## Liver lipids of male mice fed high-fat versus control diet after weaning, born to control-fed mothers

Both groups are male offspring of mothers fed a control diet during pregnancy and lactation. After weaning, one group continued on control diet and the other was given a high-fat diet until adulthood, when livers were perfused and their lipids measured by shotgun lipidomics. This isolates the effect of the offspring's own post-weaning diet from that of maternal diet.

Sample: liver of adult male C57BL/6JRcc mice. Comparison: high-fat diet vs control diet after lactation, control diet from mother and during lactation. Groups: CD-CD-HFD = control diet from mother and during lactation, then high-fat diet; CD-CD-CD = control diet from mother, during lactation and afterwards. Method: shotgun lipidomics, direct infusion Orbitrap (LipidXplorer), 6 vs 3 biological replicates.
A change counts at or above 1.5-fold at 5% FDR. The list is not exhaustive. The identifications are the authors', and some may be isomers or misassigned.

Of 462 compounds tested, 27 were higher and 25 lower in “CD-CD-HFD” than in “CD-CD-CD”.

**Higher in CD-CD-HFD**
- TG 54:1: 14×, 6/6 agree
- TG 53:1: 10×, 6/6 agree
- TG 55:1: 7.5×, 6/6 agree
- TG 54:9: 6.4×, 6/6 agree
- TG 56:1: 5.9×, 6/6 agree
- TG 55:3: 5.1×, 3/3 agree
- CE 20:0: 3.8×, 6/6 agree
- TG 56:8: 3.8×, 6/6 agree
- TG 56:2: 3.2×, 6/6 agree
- TG 57:7: 3.2×, 6/6 agree
- TG 58:2: 3.1×, 6/6 agree
- TG 53:0: 3×, 3/3 agree
- CE 18:0: 2.5×, 6/6 agree
- CAR 20:0;OH: 2.3×, 6/6 agree
- SM 18:1;O2/18:0: 2.2×, 6/6 agree
- TG 51:1: 2.2×, 6/6 agree
- TG 51:4: 2.2×, 6/6 agree
- DG 36:0: 2.2×, 6/6 agree
- CE 22:0: 2.1×, 6/6 agree
- PE O-40:4: 2×, 6/6 agree
- PE 36:2: 1.9×, 6/6 agree
- SM 18:1;O2/22:0: 1.9×, 6/6 agree
- PE O-40:5: 1.7×, 6/6 agree
- PE O-40:6: 1.7×, 6/6 agree
- CE 18:2: 1.7×, 6/6 agree
- Cer 18:1;O2/22:0: 1.7×, 6/6 agree
- PE 38:1: 1.6×, 6/6 agree

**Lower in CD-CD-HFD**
- PG 32:1: 5.3×, 6/6 agree
- PG 38:5: 4×, 6/6 agree
- LPC 16:1: 3.1×, 6/6 agree
- PG 34:3: 2.9×, 5/5 agree
- PC 32:1: 2.9×, 6/6 agree
- PG 36:3: 2.7×, 6/6 agree
- PG 38:3: 2.6×, 6/6 agree
- PE 32:1: 2.5×, 6/6 agree
- Cer 18:1;O2/22:1: 2.4×, 6/6 agree
- HexCer 18:1;O2/24:1: 2.3×, 6/6 agree
- PG 34:2: 2.2×, 6/6 agree
- DG 32:1: 2.2×, 6/6 agree
- Cer 18:1;O2/24:1: 2.1×, 6/6 agree
- PE 32:2: 2.1×, 6/6 agree
- PG 36:4: 2×, 6/6 agree
- LPC 20:5: 2×, 6/6 agree
- PC 32:2: 2×, 6/6 agree
- PE 32:0: 2×, 6/6 agree
- PC 30:1: 1.9×, 5/5 agree
- PC 32:0: 1.9×, 6/6 agree
- PC 30:0: 1.8×, 6/6 agree
- PG 38:4: 1.7×, 6/6 agree
- PA 38:3: 1.6×, 6/6 agree
- PE 36:5: 1.6×, 6/6 agree
- PA 32:2: 1.5×, 6/6 agree

The strongest increases are in triglycerides with few double bonds, such as TG 54:1, TG 53:1, TG 55:1 and TG 56:1, together with saturated cholesteryl esters (CE 18:0, CE 20:0). Falling species include many phosphatidylglycerols and phospholipids with short total chains (PC 30:0 to PC 32:2, PE 32:0 to PE 32:2), which typically carry palmitate or palmitoleate. This pattern would fit dietary fat replacing fatty acids made in the liver, but the data alone do not show this.